Sply Sphingosine-1-phosphate lyase, Drosophila melanogaster [Q9V7Y2]

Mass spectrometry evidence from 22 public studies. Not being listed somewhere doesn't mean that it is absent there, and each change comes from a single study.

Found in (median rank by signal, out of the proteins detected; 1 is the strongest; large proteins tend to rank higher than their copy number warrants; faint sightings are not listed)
  midgut — rank 320 of 1400 (3 studies, 160 to 510)
  prepupa — rank 770 of 6900 (1 study)
  male accessory gland — rank 360 of 1500 (1 study)
  larva — rank 700 of 5100 (2 studies, 550 to 860)
  head — rank 910 of 4600 (4 studies, 400 to 990)
  S2R+ cells — rank 980 of 4200 (1 study)
  whole body — rank 880 of 3100 (3 studies, 770 to 1300)
  flight muscle — rank 760 of 2200 (1 study)
  female reproductive tract — rank 870 of 1700 (1 study)
  testis — rank 1800 of 5700 (1 study)

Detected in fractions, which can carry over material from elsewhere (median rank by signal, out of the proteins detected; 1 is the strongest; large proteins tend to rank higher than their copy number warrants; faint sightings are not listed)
  S2 cells, lipid droplets — rank 370 of 4100 (1 study)
  L2-4 cells, final pellet — rank 480 of 3300 (1 study)
  L2-4 cells, membranes — rank 720 of 3900 (1 study)
  Kc167 cells, nucleus — rank 1000 of 3600 (1 study)

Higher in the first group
  POLγ exonuclease-deficient mtDNA mutator vs tamas wild-type control [fat body of third instar Drosophila melanogaster larvae]: 1.6-fold (n=4)
  P. entomophila infection (6 h) vs uninfected [dissected guts of adult male Drosophila melanogaster]: 2.3-fold (n=5)
  P. entomophila infection (16 h) vs uninfected [dissected guts of adult male Drosophila melanogaster]: 2.4-fold (n=5)
  P. entomophila infection (16 h) vs uninfected [dissected guts of adult female Drosophila melanogaster]: 3.7-fold (n=5)

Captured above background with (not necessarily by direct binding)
  ER BirA*G3-ER vs cytosolic V5-TurboID labeling [NeutrAvidin pull-downs of biotinylated proteins from fat body of Drosophila melanogaster larvae 6 h after wing imaginal disc ablation]: 2.3-fold (n=3)
  ER BirA*G3-ER vs cytosolic V5-TurboID labeling [NeutrAvidin pull-downs of biotinylated proteins from fat body of Drosophila melanogaster larvae 0 h after wing imaginal disc ablation]: 2-fold (n=3)
  Hrp48-GFP pull-down vs GFP alone [anti-GFP pull-downs from ovaries of transgenic Drosophila melanogaster flies]: quantified only in Hrp48 (n=3)
  Vasa-GFP pull-down vs GFP alone [anti-GFP pull-downs from ovaries of transgenic Drosophila melanogaster flies]: quantified only in Vasa (n=3)
  Zucchini-TurboID pull-down vs NES-TurboID control [ovaries of transgenic Drosophila melanogaster expressing TurboID fusions]: 3.5-fold (n=6)